**Asparagine--tRNA ligase, cytoplasmic (NARS1) in Macaca fascicularis**

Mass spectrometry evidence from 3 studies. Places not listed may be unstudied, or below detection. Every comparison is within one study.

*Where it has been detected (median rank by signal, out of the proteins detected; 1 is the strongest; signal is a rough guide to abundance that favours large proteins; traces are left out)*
* cerebral cortex  no. 780 of 5300 (1 study)
* spinal cord  no. 810 of 5200 (1 study)
* liver  no. 1400 of 4300 (1 study)

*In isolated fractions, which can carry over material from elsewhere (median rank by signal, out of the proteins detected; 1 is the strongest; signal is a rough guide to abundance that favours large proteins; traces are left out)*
* cerebral cortex, synaptosomes  no. 2100 of 7900 (1 study)